## Mycolicibacterium smegmatis Glutamate 5-kinase (proB)

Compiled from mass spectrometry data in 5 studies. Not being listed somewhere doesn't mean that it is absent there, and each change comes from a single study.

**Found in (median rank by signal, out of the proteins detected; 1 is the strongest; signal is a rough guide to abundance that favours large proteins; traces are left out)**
  cultured cells — no. 880 of 3600 (5 studies, 180 to 1300)

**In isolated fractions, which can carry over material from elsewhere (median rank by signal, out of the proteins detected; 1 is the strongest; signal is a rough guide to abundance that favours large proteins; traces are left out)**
  cultured cells, ribosomes — no. 760 of 3100 (1 study)

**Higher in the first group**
  ΔaltRP mutant vs wild type, both zinc-limited — Mycolicibacterium smegmatis mc2155 altRP operon deletion mutant cultures vs Mycolicibacterium smegmatis mc2155 wild-type cultures — 5.8× (n=3)
  ΔaltRP deletion vs ΔaltRP complemented with the altRP operon, zinc-limited — cell lysates of Mycolicibacterium smegmatis mc2155 cultured in Sauton's medium without zinc supplementation — 2.3× (n=5)

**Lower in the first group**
  altRP complement vs ΔaltRP mutant, both zinc-limited — Mycolicibacterium smegmatis mc2155 altRP deletion mutant complemented with altRP in trans cultures vs Mycolicibacterium smegmatis mc2155 altRP operon deletion mutant cultures — quantified only in ΔaltRP zinc-limited (n=3)